Title: Toxoplasma gondii TGGT1_254940, MIF4G domain-containing protein

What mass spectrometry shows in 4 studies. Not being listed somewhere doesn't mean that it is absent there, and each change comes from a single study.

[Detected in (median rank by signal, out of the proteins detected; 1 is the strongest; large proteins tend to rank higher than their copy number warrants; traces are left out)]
  tachyzoites — no. 410 of 4400 (3 studies, 140 to 760)
  cultured cells — no. 610 of 2600 (1 study)

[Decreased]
  iron depletion (deferoxamine) vs control [Toxoplasma gondii GT1 tachyzoites purified from infected human foreskin fibroblast cultures]: 1.5x (n=3)